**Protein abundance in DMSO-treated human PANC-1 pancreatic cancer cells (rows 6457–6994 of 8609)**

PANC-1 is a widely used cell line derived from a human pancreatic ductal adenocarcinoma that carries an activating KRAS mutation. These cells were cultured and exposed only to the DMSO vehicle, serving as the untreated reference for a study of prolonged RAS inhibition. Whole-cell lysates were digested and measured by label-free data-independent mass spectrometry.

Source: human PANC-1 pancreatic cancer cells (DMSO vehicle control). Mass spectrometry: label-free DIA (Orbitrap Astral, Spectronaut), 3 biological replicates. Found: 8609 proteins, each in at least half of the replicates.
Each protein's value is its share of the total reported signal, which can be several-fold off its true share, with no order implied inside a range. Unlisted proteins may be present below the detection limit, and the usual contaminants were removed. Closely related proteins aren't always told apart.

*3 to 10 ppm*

| gene name | protein |
| --- | --- |
| ABCB8 | Mitochondrial potassium channel ATP-binding subunit |
| ABHD17B | Alpha/beta hydrolase domain-containing protein 17B |
| ABITRAM | Protein Abitram |
| ACHE | Acetylcholinesterase |
| ACVR1 | Activin receptor type-1 |
| ADARB1 | Double-stranded RNA-specific editase 1 |
| ADAT3 | Probable inactive tRNA-specific adenosine deaminase-like protein 3 |
| ADCK1 | AarF domain-containing protein kinase 1 |
| AGO3 | Protein argonaute-3 |
| AHR | Aryl hydrocarbon receptor |
| ALDH6A1 | Methylmalonate-semialdehyde/malonate-semialdehyde dehydrogenase [acylating], mitochondrial |
| ALG12 | Dol-P-Man:Man(7)GlcNAc(2)-PP-Dol alpha-1,6-mannosyltransferase |
| ALMS1 | Centrosome-associated protein ALMS1 |
| AMOTL1 | Angiomotin-like protein 1 |
| AMZ2 | Archaemetzincin-2 |
| ANGPTL4 | Angiopoietin-related protein 4 |
| ANKZF1 | tRNA endonuclease ANKZF1 |
| AP1G2 | AP-1 complex subunit gamma-like 2 |
| AP3M2 | AP-3 complex subunit mu-2 |
| AP4S1 | AP-4 complex subunit sigma-1 |
| AP5S1 | AP-5 complex subunit sigma-1 |
| APOBEC3D | DNA dC->dU-editing enzyme APOBEC-3D |
| APOL3 | Apolipoprotein L3 |
| ARHGAP11A | Rho GTPase-activating protein 11A |
| ARHGAP21 | Rho GTPase-activating protein 21 |
| ARHGAP24 | Rho GTPase-activating protein 24 |
| ARHGAP27 | Rho GTPase-activating protein 27 |
| ARHGAP45 | Rho GTPase-activating protein 45 |
| ARHGEF16 | Rho guanine nucleotide exchange factor 16 |
| ARID4A | AT-rich interactive domain-containing protein 4A |
| ARL15 | ADP-ribosylation factor-like protein 15 |
| ARMC5 | Armadillo repeat-containing protein 5 |
| ARMH3 | Armadillo-like helical domain-containing protein 3 |
| ARRDC1 | Arrestin domain-containing protein 1 |
| ASS1 | Argininosuccinate synthase |
| ATG2A | Autophagy-related protein 2 homolog A |
| ATP11C | Phospholipid-transporting ATPase IG |
| ATP9A | Probable phospholipid-transporting ATPase IIA |
| ATRIP | ATR-interacting protein |
| ATRN | Attractin |
| ATXN7L3 | Ataxin-7-like protein 3 |
| AXIN1 | Axin-1 |
| AZI2 | 5-azacytidine-induced protein 2 |
| BCL2L12 | Bcl-2-like protein 12 |
| BCL2L2 | Bcl-2-like protein 2 |
| BCL3 | B-cell lymphoma 3 protein |
| BCOR | BCL-6 corepressor |
| BDH1 | D-beta-hydroxybutyrate dehydrogenase, mitochondrial |
| BLMH | Bleomycin hydrolase |
| BLOC1S4 | Biogenesis of lysosome-related organelles complex 1 subunit 4 |
| BLOC1S6 | Biogenesis of lysosome-related organelles complex 1 subunit 6 |
| BLTP2 | Bridge-like lipid transfer protein family member 2 |
| BMP2K | BMP-2-inducible protein kinase |
| BRF1 | Transcription factor IIIB 90 kDa subunit |
| BTBD9 | BTB/POZ domain-containing protein 9 |
| C1GALT1 | Glycoprotein-N-acetylgalactosamine 3-beta-galactosyltransferase 1 |
| C1GALT1C1 | C1GALT1-specific chaperone 1 |
| CA2 | Carbonic anhydrase 2 |
| CABLES1 | CDK5 and ABL1 enzyme substrate 1 |
| CAMKK2 | Calcium/calmodulin-dependent protein kinase kinase 2 |
| CAPS | Calcyphosin |
| CASP4 | Caspase-4 |
| CCDC106 | Coiled-coil domain-containing protein 106 |
| CCNQ | Cyclin-Q |
| CCNT2 | Cyclin-T2 |
| CCNY | Cyclin-Y |
| CD58 | Lymphocyte function-associated antigen 3 |
| CDC25B | M-phase inducer phosphatase 2 |
| CDR2 | Cerebellar degeneration-related protein 2 |
| CEMIP2 | Cell surface hyaluronidase CEMIP2 |
| CFAP418 | Cilia- and flagella-associated protein 418 |
| CHPF2 | Chondroitin sulfate glucuronyltransferase |
| CHST7 | Carbohydrate sulfotransferase 7 |
| CHSY1 | Chondroitin sulfate synthase 1 |
| CINP | Cyclin-dependent kinase 2-interacting protein |
| CLCN3 | H(+)/Cl(-) exchange transporter 3 |
| CLCN5 | H(+)/Cl(-) exchange transporter 5 |
| CLDND1 | Claudin domain-containing protein 1 |
| CLN3 | Battenin |
| CLN5 | Bis(monoacylglycero)phosphate synthase CLN5 |
| CLSTN1 | Calsyntenin-1 |
| CMIP | C-Maf-inducing protein |
| CNNM4 | Metal transporter CNNM4 |
| CNST | Consortin |
| COA1 | Cytochrome c oxidase assembly factor 1 homolog |
| COL2A1 | Collagen alpha-1(II) chain |
| COL6A3 | Collagen alpha-3(VI) chain |
| CPEB2 | Cytoplasmic polyadenylation element-binding protein 2 |
| CPM | Carboxypeptidase M |
| CRACD | Capping protein-inhibiting regulator of actin dynamics |
| CROCC | Rootletin |
| CRTC3 | CREB-regulated transcription coactivator 3 |
| CSNK1G3 | Casein kinase I isoform gamma-3 |
| CSPG4 | Chondroitin sulfate proteoglycan 4 |
| CTIF | CBP80/20-dependent translation initiation factor |
| CUL9 | Cullin-9 |
| CYBA | Cytochrome b-245 light chain |
| CYREN | Cell cycle regulator of non-homologous end joining |
| CYTH3 | Cytohesin-3 |
| DAPK2 | Death-associated protein kinase 2 |
| DCLK2 | Serine/threonine-protein kinase DCLK2 |
| DCP1B | mRNA-decapping enzyme 1B |
| DDB2 | DNA damage-binding protein 2 |
| DDX11 | ATP-dependent DNA helicase DDX11 |
| DDX60L | Probable ATP-dependent RNA helicase DDX60-like |
| DEDD | Death effector domain-containing protein |
| DENND4C | DENN domain-containing protein 4C |
| DENND6A | Protein DENND6A |
| DEPDC1 | DEP domain-containing protein 1A |
| DEPDC5 | GATOR1 complex protein DEPDC5 |
| DGKE | Diacylglycerol kinase epsilon |
| DHRS3 | Short-chain dehydrogenase/reductase 3 |
| DHRS7B | Dehydrogenase/reductase SDR family member 7B |
| DHX40 | Probable ATP-dependent RNA helicase DHX40 |
| DIP2A | Disco-interacting protein 2 homolog A |
| DMD | Dystrophin |
| DNAH11 | Dynein axonemal heavy chain 11 |
| DNAJC24 | DnaJ homolog subfamily C member 24 |
| DNM1 | Dynamin-1 |
| DNMT3A | DNA (cytosine-5)-methyltransferase 3A |
| DPH7 | Diphthine methyltransferase |
| DPY19L4 | Probable C-mannosyltransferase DPY19L4 |
| DTNB | Dystrobrevin beta |
| DYM | Dymeclin |
| DYNC2I1 | Cytoplasmic dynein 2 intermediate chain 1 |
| DYRK1A | Dual specificity tyrosine-phosphorylation-regulated kinase 1A |
| EBAG9 | Receptor-binding cancer antigen expressed on SiSo cells |
| ECHDC3 | Enoyl-CoA hydratase domain-containing protein 3, mitochondrial |
| EDEM2 | ER degradation-enhancing alpha-mannosidase-like protein 2 |
| EEF1AKMT1 | EEF1A lysine methyltransferase 1 |
| EEF2KMT | Protein-lysine N-methyltransferase EEF2KMT |
| EFNB1 | Ephrin-B1 |
| EIF2AK4 | eIF-2-alpha kinase GCN2 |
| ELK1 | ETS domain-containing protein Elk-1 |
| ELL | RNA polymerase II elongation factor ELL |
| ENDOG | Endonuclease G, mitochondrial |
| ENPP1 | Ectonucleotide pyrophosphatase/phosphodiesterase family member 1 |
| EPHX2 | Bifunctional epoxide hydrolase 2 |
| ERCC6 | Chimeric ERCC6-PGBD3 protein |
| ERCC8 | DNA excision repair protein ERCC-8 |
| ETS1 | Protein C-ets-1 |
| ETS2 | Protein C-ets-2 |
| EVI5 | Ecotropic viral integration site 5 protein homolog |
| EXD2 | Exonuclease 3'-5' domain-containing protein 2 |
| EXO1 | Exonuclease 1 |
| EXT2 | Exostosin-2 |
| F2R | Proteinase-activated receptor 1 |
| F2RL1 | Proteinase-activated receptor 2 |
| FAH | Fumarylacetoacetase |
| FAM204A | Protein FAM204A |
| FAM221A | Protein FAM221A |
| FAM222B | Protein FAM222B |
| FAM53C | Protein FAM53C |
| FAM89B | Leucine repeat adapter protein 25 |
| FAS | Tumor necrosis factor receptor superfamily member 6 |
| FAT4 | Protocadherin Fat 4 |
| FBLN1 | Fibulin-1 |
| FBXL15 | F-box/LRR-repeat protein 15 |
| FBXO21 | F-box only protein 21 |
| FBXO28 | F-box only protein 28 |
| FBXO4 | F-box only protein 4 |
| FBXO42 | F-box only protein 42 |
| FGD1 | FYVE, RhoGEF and PH domain-containing protein 1 |
| FHOD3 | FH1/FH2 domain-containing protein 3 |
| FIRRM | FIGNL1-interacting regulator of recombination and mitosis |
| FIZ1 | Flt3-interacting zinc finger protein 1 |
| FLVCR1 | Choline/ethanolamine transporter FLVCR1 |
| FLVCR2 | Choline/ethanolamine transporter FLVCR2 |
| FOSB | Protein FosB |
| FOXRED2 | FAD-dependent oxidoreductase domain-containing protein 2 |
| GALNT12 | Polypeptide N-acetylgalactosaminyltransferase 12 |
| GATA2 | Endothelial transcription factor GATA-2 |
| GATA4 | Transcription factor GATA-4 |
| GATA5 | Transcription factor GATA-5 |
| GCAT | 2-amino-3-ketobutyrate coenzyme A ligase, mitochondrial |
| GDA | Guanine deaminase |
| GEN1 | Flap endonuclease GEN homolog 1 |
| GOLGA7 | Golgin subfamily A member 7 |
| GPAT4 | Glycerol-3-phosphate acyltransferase 4 |
| GPBP1L1 | Vasculin-like protein 1 |
| GPRC5C | G-protein coupled receptor family C group 5 member C |
| GRB10 | Growth factor receptor-bound protein 10 |
| GSTCD | Glutathione S-transferase C-terminal domain-containing protein |
| GTF2A2 | Transcription initiation factor IIA subunit 2 |
| GZF1 | GDNF-inducible zinc finger protein 1 |
| HACE1 | E3 ubiquitin-protein ligase HACE1 |
| HASPIN | Serine/threonine-protein kinase haspin |
| HAUS2 | HAUS augmin-like complex subunit 2 |
| HAUS3 | HAUS augmin-like complex subunit 3 |
| HELZ | Probable helicase with zinc finger domain |
| HENMT1 | Small RNA 2'-O-methyltransferase |
| HERC3 | Probable E3 ubiquitin-protein ligase HERC3 |
| HIGD2A | HIG1 domain family member 2A, mitochondrial |
| HIVEP2 | Transcription factor HIVEP2 |
| HMX3 | Homeobox protein HMX3 |
| HOXB6 | Homeobox protein Hox-B6 |
| HOXB9 | Homeobox protein Hox-B9 |
| HSPB8 | Heat shock protein beta-8 |
| HSPBAP1 | HSPB1-associated protein 1 |
| IFT140 | Intraflagellar transport protein 140 homolog |
| IFT88 | Intraflagellar transport protein 88 homolog |
| IGSF8 | Immunoglobulin superfamily member 8 |
| IKBKB | Inhibitor of nuclear factor kappa-B kinase subunit beta |
| ING3 | Inhibitor of growth protein 3 |
| INO80E | INO80 complex subunit E |
| INPP4B | Inositol polyphosphate 4-phosphatase type II |
| INPP5B | Type II inositol 1,4,5-trisphosphate 5-phosphatase |
| INTS15 | Integrator complex subunit 15 |
| ISG20L2 | Interferon-stimulated 20 kDa exonuclease-like 2 |
| ITGB3 | Integrin beta-3 |
| ITGB4 | Integrin beta-4 |
| ITPR1 | Inositol 1,4,5-trisphosphate-gated calcium channel ITPR1 |
| IVNS1ABP | Influenza virus NS1A-binding protein |
| KCNAB2 | Voltage-gated potassium channel subunit beta-2 |
| KCNK6 | Potassium channel subfamily K member 6 |
| KCTD3 | BTB/POZ domain-containing protein KCTD3 |
| KDELR1 | ER lumen protein-retaining receptor 1 |
| KIAA0586 | Protein TALPID3 |
| KLHL12 | Kelch-like protein 12 |
| KPTN | KICSTOR complex protein kaptin |
| L3MBTL2 | Lethal(3)malignant brain tumor-like protein 2 |
| LATS2 | Serine/threonine-protein kinase LATS2 |
| LDAF1 | Lipid droplet assembly factor 1 |
| LGALS3BP | Galectin-3-binding protein |
| LGR4 | Leucine-rich repeat-containing G-protein coupled receptor 4 |
| LIMK1 | LIM domain kinase 1 |
| LIMS3/LIMS4 | LIM and senescent cell antigen-like-containing domain protein 3 |
| LIN37 | Protein lin-37 homolog |
| LIPG | Endothelial lipase |
| LRFN1 | Leucine-rich repeat and fibronectin type III domain-containing protein 1 |
| LRR1 | Leucine-rich repeat protein 1 |
| LSR | Lipolysis-stimulated lipoprotein receptor |
| LTO1 | Protein LTO1 homolog |
| LYNX1 | Ly-6/neurotoxin-like protein 1 |
| LYRM7 | Complex III assembly factor LYRM7 |
| LZTR1 | Leucine-zipper-like transcriptional regulator 1 |
| MAFF | Transcription factor MafF |
| MAML1 | Mastermind-like protein 1 |
| MAN1A2 | Mannosyl-oligosaccharide 1,2-alpha-mannosidase IB |
| MANEA | Glycoprotein endo-alpha-1,2-mannosidase |
| MAP2K7 | Dual specificity mitogen-activated protein kinase kinase 7 |
| MAP3K11 | Mitogen-activated protein kinase kinase kinase 11 |
| MAP9 | Microtubule-associated protein 9 |
| MAPK12 | Mitogen-activated protein kinase 12 |
| MBD2 | Methyl-CpG-binding domain protein 2 |
| MBOAT2 | Membrane-bound glycerophospholipid O-acyltransferase 2 |
| MBTPS2 | Membrane-bound transcription factor site-2 protease |
| MCRS1 | Microspherule protein 1 |
| MCUR1 | Mitochondrial calcium uniporter regulator 1 |
| MED31 | Mediator of RNA polymerase II transcription subunit 31 |
| MERTK | Tyrosine-protein kinase Mer |
| METAP1D | Methionine aminopeptidase 1D, mitochondrial |
| METTL17 | Ribosome assembly protein METTL17, mitochondrial |
| METTL26 | Methyltransferase-like 26 |
| METTL8 | tRNA N(3)-cytidine methyltransferase METTL8, mitochondrial |
| MFSD5 | Molybdate-anion transporter |
| MIER3 | Mesoderm induction early response protein 3 |
| MKNK1 | MAP kinase-interacting serine/threonine-protein kinase 1 |
| MMACHC | Cyanocobalamin reductase / alkylcobalamin dealkylase |
| MPC2 | Mitochondrial pyruvate carrier 2 |
| MRFAP1L2 | MORF4 family associated protein 1 like 2 |
| MSL2 | E3 ubiquitin-protein ligase MSL2 |
| MSRB2 | Methionine-R-sulfoxide reductase B2, mitochondrial |
| MTARC2 | Mitochondrial amidoxime reducing component 2 |
| MTFMT | Methionyl-tRNA formyltransferase, mitochondrial |
| MTRF1L | Peptide chain release factor 1-like, mitochondrial |
| MYORG | Myogenesis-regulating glycosidase |
| MZT1 | Mitotic-spindle organizing protein 1 |
| NAGLU | Alpha-N-acetylglucosaminidase |
| NAGPA | N-acetylglucosamine-1-phosphodiester alpha-N-acetylglucosaminidase |
| NAP1L5 | Nucleosome assembly protein 1-like 5 |
| NBEAL1 | Neurobeachin-like protein 1 |
| NBEAL2 | Neurobeachin-like protein 2 |
| NCBP2AS2 | Protein NCBP2AS2 |
| NCOA4 | Nuclear receptor coactivator 4 |
| NCOA6 | Nuclear receptor coactivator 6 |
| NCS1 | Neuronal calcium sensor 1 |
| NDFIP1 | NEDD4 family-interacting protein 1 |
| NDOR1 | NADPH-dependent diflavin oxidoreductase 1 |
| NDST1 | Bifunctional heparan sulfate N-deacetylase/N-sulfotransferase 1 |
| NEK3 | Serine/threonine-protein kinase Nek3 |
| NEO1 | Neogenin |
| NEU3 | Sialidase-3 |
| NEURL4 | Neuralized-like protein 4 |
| NFATC3 | Nuclear factor of activated T-cells, cytoplasmic 3 |
| NFIB | Nuclear factor 1 B-type |
| NFKBIA | NF-kappa-B inhibitor alpha |
| NGLY1 | Peptide-N(4)-(N-acetyl-beta-glucosaminyl)asparagine amidase |
| NIPA1 | Magnesium transporter NIPA1 |
| NIPSNAP3A | Protein NipSnap homolog 3A |
| NOL4L | Nucleolar protein 4-like |
| NOS1AP | Carboxyl-terminal PDZ ligand of neuronal nitric oxide synthase protein |
| NPHP3 | Nephrocystin-3 |
| NR2C2 | Nuclear receptor subfamily 2 group C member 2 |
| NSD3 | Histone-lysine N-methyltransferase NSD3 |
| NSL1 | Kinetochore-associated protein NSL1 homolog |
| ORMDL2 | ORM1-like protein 2 |
| OXLD1 | Oxidoreductase-like domain-containing protein 1 |
| OXNAD1 | Oxidoreductase NAD-binding domain-containing protein 1 |
| PADI3 | Protein-arginine deiminase type-3 |
| PAFAH2 | Platelet-activating factor acetylhydrolase 2, cytoplasmic |
| PAGR1 | PAXIP1-associated glutamate-rich protein 1 |
| PALM | Paralemmin-1 |
| PAOX | Peroxisomal N(1)-acetyl-spermine/spermidine oxidase |
| PAPOLG | Poly(A) polymerase gamma |
| PARP12 | Protein mono-ADP-ribosyltransferase PARP12 |
| PBLD | Phenazine biosynthesis-like domain-containing protein |
| PDK3 | [Pyruvate dehydrogenase (acetyl-transferring)] kinase isozyme 3, mitochondrial |
| PDLIM2 | PDZ and LIM domain protein 2 |
| PEAR1 | Platelet endothelial aggregation receptor 1 |
| PEX10 | Peroxisome biogenesis factor 10 |
| PGAP4 | GPI-N-acetylgalactosamine transferase PGAP4 |
| PGS1 | CDP-diacylglycerol--glycerol-3-phosphate 3-phosphatidyltransferase, mitochondrial |
| PHF19 | PHD finger protein 19 |
| PIGH | Phosphatidylinositol N-acetylglucosaminyltransferase subunit H |
| PIK3C2B | Phosphatidylinositol 4-phosphate 3-kinase C2 domain-containing subunit beta |
| PJA2 | E3 ubiquitin-protein ligase Praja-2 |
| PKD2 | Polycystin-2 |
| PLD1 | Phospholipase D1 |
| PLEKHM2 | Pleckstrin homology domain-containing family M member 2 |
| PLXNA3 | Plexin-A3 |
| PMS2CL | Protein PMS2CL |
| PNKD | Probable thioesterase PNKD |
| PNMA1 | Paraneoplastic antigen Ma1 |
| PNPLA8 | Calcium-independent phospholipase A2-gamma |
| POLB | DNA polymerase beta |
| POLR3H | DNA-directed RNA polymerase III subunit RPC8 |
| POMGNT2 | Protein O-linked-mannose beta-1,4-N-acetylglucosaminyltransferase 2 |
| PPCDC | Phosphopantothenoylcysteine decarboxylase |
| PPFIA2 | Liprin-alpha-2 |
| PPP1R37 | Protein phosphatase 1 regulatory subunit 37 |
| PPP2R3A | Serine/threonine-protein phosphatase 2A regulatory subunit B'' subunit alpha |
| PPP3CC | Serine/threonine-protein phosphatase 2B catalytic subunit gamma isoform |
| PPT2 | Lysosomal thioesterase PPT2 |
| PRELID3B | PRELI domain containing protein 3B |
| PRKD3 | Serine/threonine-protein kinase D3 |
| PRMT9 | Protein arginine N-methyltransferase 9 |
| PROSER3 | Proline and serine-rich protein 3 |
| PRR11 | Proline-rich protein 11 |
| PRR14 | Proline-rich protein 14 |
| PRXL2B | Prostamide/prostaglandin F synthase |
| PRXL2C | Peroxiredoxin-like 2C |
| PSRC1 | Proline/serine-rich coiled-coil protein 1 |
| PTPMT1 | Phosphatidylglycerophosphatase and protein-tyrosine phosphatase 1 |
| PTPN13 | Tyrosine-protein phosphatase non-receptor type 13 |
| PUS7L | Pseudouridylate synthase PUS7L |
| PYROXD1 | Pyridine nucleotide-disulfide oxidoreductase domain-containing protein 1 |
| R3HCC1L | Coiled-coil domain-containing protein R3HCC1L |
| RAB28 | Ras-related protein Rab-28 |
| RAD51 | DNA repair protein RAD51 homolog 1 |
| RAD54L2 | Helicase ARIP4 |
| RAPGEF2 | Rap guanine nucleotide exchange factor 2 |
| RBM47 | RNA-binding protein 47 |
| RCHY1 | RING finger and CHY zinc finger domain-containing protein 1 |
| REEP6 | Receptor expression-enhancing protein 6 |
| RGL2 | Ral guanine nucleotide dissociation stimulator-like 2 |
| RGS19 | Regulator of G-protein signaling 19 |
| RHBDF2 | Inactive rhomboid protein 2 |
| RILPL2 | RILP-like protein 2 |
| RMI2 | RecQ-mediated genome instability protein 2 |
| RMND5B | E3 ubiquitin-protein transferase RMND5B |
| RNF10 | E3 ubiquitin-protein ligase RNF10 |
| RNF13 | E3 ubiquitin-protein ligase RNF13 |
| RNF135 | E3 ubiquitin-protein ligase RNF135 |
| RNF139 | E3 ubiquitin-protein ligase RNF139 |
| RNF168 | E3 ubiquitin-protein ligase RNF168 |
| RNF4 | E3 ubiquitin-protein ligase RNF4 |
| RNPEPL1 | Aminopeptidase RNPEPL1 |
| ROR1 | Inactive tyrosine-protein kinase transmembrane receptor ROR1 |
| RPL22L1 | Ribosomal protein eL22-like |
| RRAGA | Ras-related GTP-binding protein A |
| RSPRY1 | RING finger and SPRY domain-containing protein 1 |
| S100P | Protein S100-P |
| SAC3D1 | SAC3 domain-containing protein 1 |
| SAMD8 | Sphingomyelin synthase-related protein 1 |
| SBF1 | Myotubularin-related protein 5 |
| SBF2 | Myotubularin-related protein 13 |
| SCAMP4 | Secretory carrier-associated membrane protein 4 |
| SDR39U1 | Epimerase family protein SDR39U1 |
| SEC14L4 | SEC14-like protein 4 |
| SEC22A | Vesicle-trafficking protein SEC22a |
| SECISBP2L | Selenocysteine insertion sequence-binding protein 2-like |
| SELENOK | Selenoprotein K |
| SENP5 | Sentrin-specific protease 5 |
| SENP6 | Sentrin-specific protease 6 |
| SEPTIN5 | Septin-5 |
| SESN1 | Sestrin-1 |
| SESN2 | Sestrin-2 |
| SETX | Probable helicase senataxin |
| SFR1 | Swi5-dependent recombination DNA repair protein 1 homolog |
| SFRP1 | Secreted frizzled-related protein 1 |
| SFXN2 | Sideroflexin-2 |
| SH2B1 | SH2B adapter protein 1 |
| SH3BP1 | SH3 domain-binding protein 1 |
| SH3RF1 | E3 ubiquitin-protein ligase SH3RF1 |
| SH3RF3 | E3 ubiquitin-protein ligase SH3RF3 |
| SIAH1 | E3 ubiquitin-protein ligase SIAH1 |
| SIKE1 | Suppressor of IKBKE 1 |
| SINHCAF | SIN3-HDAC complex-associated factor |
| SKI | Ski oncogene |
| SLC12A9 | Solute carrier family 12 member 9 |
| SLC15A4 | Solute carrier family 15 member 4 |
| SLC25A16 | Solute carrier family 25 member 16 |
| SLC25A19 | Mitochondrial thiamine pyrophosphate carrier |
| SLC25A35 | Solute carrier family 25 member 35 |
| SLC38A9 | Neutral amino acid transporter 9 |
| SLC39A6 | Zinc transporter ZIP6 |
| SLC41A3 | Solute carrier family 41 member 3 |
| SLC44A1 | Choline transporter-like protein 1 |
| SLC49A4 | Solute carrier family 49 member 4 |
| SLC9A1 | Sodium/hydrogen exchanger 1 |
| SLFN11 | Schlafen family member 11 |
| SLFN13 | Schlafen family member 13 |
| SMARCA2 | SWI/SNF-related matrix-associated actin-dependent regulator of chromatin subfamily A member 2 |
| SMIM14 | Small integral membrane protein 14 |
| SMIM20 | Small integral membrane protein 20 |
| SMUG1 | Single-strand selective monofunctional uracil DNA glycosylase |
| SMYD4 | Protein-lysine N-methyltransferase SMYD4 |
| SNAPC3 | snRNA-activating protein complex subunit 3 |
| SNCG | Gamma-synuclein |
| SNRNP48 | U11/U12 small nuclear ribonucleoprotein 48 kDa protein |
| SNX13 | Sorting nexin-13 |
| SNX24 | Sorting nexin-24 |
| SORT1 | Sortilin |
| SPATA33 | Spermatogenesis-associated protein 33 |
| SPG11 | Spatacsin |
| SPHK2 | Sphingosine kinase 2 |
| SQLE | Squalene monooxygenase |
| SREBF1 | Sterol regulatory element-binding protein 1 |
| SRR | Serine racemase |
| SSH2 | Protein phosphatase Slingshot homolog 2 |
| SSX2IP | Afadin- and alpha-actinin-binding protein |
| ST3GAL2 | CMP-N-acetylneuraminate-beta-galactosamide-alpha-2,3-sialyltransferase 2 |
| STARD13 | StAR-related lipid transfer protein 13 |
| STIL | SCL-interrupting locus protein |
| STK38L | Serine/threonine-protein kinase 38-like |
| STRADA | STE20-related kinase adapter protein alpha |
| STX16 | Syntaxin-16 |
| SUFU | Suppressor of fused homolog |
| SUSD2 | Sushi domain-containing protein 2 |
| SUV39H2 | Histone-lysine N-methyltransferase SUV39H2 |
| SYNE3 | Nesprin-3 |
| TADA2B | Transcriptional adapter 2-beta |
| TAF1 | Transcription initiation factor TFIID subunit 1 |
| TAF3 | Transcription initiation factor TFIID subunit 3 |
| TAF5L | TAF5-like RNA polymerase II p300/CBP-associated factor-associated factor 65 kDa subunit 5L |
| TAF9B | Transcription initiation factor TFIID subunit 9B |
| TAGLN | Transgelin |
| TAMM41 | Phosphatidate cytidylyltransferase, mitochondrial |
| TAPT1 | Transmembrane anterior posterior transformation protein 1 homolog |
| TBC1D20 | TBC1 domain family member 20 |
| TBC1D25 | TBC1 domain family member 25 |
| TBC1D7 | TBC1 domain family member 7 |
| TBX1 | T-box transcription factor TBX1 |
| TCEA3 | Transcription elongation factor A protein 3 |
| TCTN3 | Tectonic-3 |
| TDG | G/T mismatch-specific thymine DNA glycosylase |
| TDRD3 | Tudor domain-containing protein 3 |
| TDRD7 | Tudor domain-containing protein 7 |
| TECPR2 | Tectonin beta-propeller repeat-containing protein 2 |
| TEN1 | CST complex subunit TEN1 |
| TEX2 | Testis-expressed protein 2 |
| TFE3 | Transcription factor E3 |
| TGFB1 | Transforming growth factor beta-1 proprotein |
| TGFB2 | Transforming growth factor beta-2 proprotein |
| THUMPD2 | U6 snRNA (guanine-N(2))-methyltransferase THUMPD2 |
| TIAM2 | Rho guanine nucleotide exchange factor TIAM2 |
| TLK1 | Serine/threonine-protein kinase tousled-like 1 |
| TM2D3 | TM2 domain-containing protein 3 |
| TM7SF2 | Delta(14)-sterol reductase TM7SF2 |
| TM7SF3 | Transmembrane 7 superfamily member 3 |
| TMEM102 | Transmembrane protein 102 |
| TMEM201 | Transmembrane protein 201 |
| TMEM223 | Transmembrane protein 223 |
| TMEM44 | Transmembrane protein 44 |
| TNFRSF10B | Tumor necrosis factor receptor superfamily member 10B |
| TNFRSF12A | Tumor necrosis factor receptor superfamily member 12A |
| TOP3B | DNA topoisomerase 3-beta-1 |
| TPCN1 | Two pore channel protein 1 |
| TRAM2 | Translocating chain-associated membrane protein 2 |
| TRAPPC6A | Trafficking protein particle complex subunit 6A |
| TRIM41 | E3 ubiquitin-protein ligase TRIM41 |
| TRIM44 | Tripartite motif-containing protein 44 |
| TRIM68 | E3 ubiquitin-protein ligase TRIM68 |
| TRMT2B | tRNA (uracil-5-)-methyltransferase homolog B |
| TSPAN3 | Tetraspanin-3 |
| TSPAN31 | Tetraspanin-31 |
| TSPAN5 | Tetraspanin-5 |
| TTC5 | Tetratricopeptide repeat protein 5 |
| TTF2 | Transcription termination factor 2 |
| TXNRD3 | Thioredoxin reductase 3 |
| UBAC2 | Ubiquitin-associated domain-containing protein 2 |
| UBN1 | Ubinuclein-1 |
| UBOX5 | RING finger protein 37 |
| UBTD2 | Ubiquitin domain-containing protein 2 |
| UBXN8 | UBX domain-containing protein 8 |
| UCK1 | Uridine-cytidine kinase 1 |
| UPRT | Uracil phosphoribosyltransferase homolog |
| USP1 | Ubiquitin carboxyl-terminal hydrolase 1 |
| USP42 | Ubiquitin carboxyl-terminal hydrolase 42 |
| USP6NL | USP6 N-terminal-like protein |
| VEZT | Vezatin |
| VRK3 | Serine/threonine-protein kinase VRK3 |
| WASF3 | Actin-binding protein WASF3 |
| WDR37 | WD repeat-containing protein 37 |
| WDR59 | GATOR2 complex protein WDR59 |
| WDR81 | WD repeat-containing protein 81 |
| WDR91 | WD repeat-containing protein 91 |
| WDTC1 | WD and tetratricopeptide repeats protein 1 |
| WNK2 | Serine/threonine-protein kinase WNK2 |
| WNT5B | Protein Wnt-5b |
| YIPF1 | Protein YIPF1 |
| ZBED5 | Zinc finger BED domain-containing protein 5 |
| ZBTB14 | Zinc finger and BTB domain-containing protein 14 |
| ZBTB2 | Zinc finger and BTB domain-containing protein 2 |
| ZBTB24 | Zinc finger and BTB domain-containing protein 24 |
| ZBTB40 | Zinc finger and BTB domain-containing protein 40 |
| ZC3H8 | Zinc finger CCCH domain-containing protein 8 |
| ZDHHC3 | Palmitoyltransferase ZDHHC3 |
| ZDHHC6 | Palmitoyltransferase ZDHHC6 |
| ZFP64 | Zinc finger protein 64 |
| ZFYVE21 | Zinc finger FYVE domain-containing protein 21 |
| ZFYVE27 | Protrudin |
| ZFYVE9 | Zinc finger FYVE domain-containing protein 9 |
| ZNF195 | Zinc finger protein 195 |
| ZNF292 | Zinc finger protein 292 |
| ZNF316 | Zinc finger protein 316 |
| ZNF346 | Zinc finger protein 346 |
| ZNF436 | Zinc finger protein 436 |
| ZNF444 | Zinc finger protein 444 |
| ZNF507 | Zinc finger protein 507 |
| ZNF574 | Zinc finger protein 574 |
| ZNF644 | Zinc finger protein 644 |
| ZNF668 | Zinc finger protein 668 |
| ZNF740 | Zinc finger protein 740 |
| ZNF768 | Zinc finger protein 768 |
| ZNF777 | Zinc finger protein 777 |
| ZSCAN26 | Zinc finger and SCAN domain-containing protein 26 |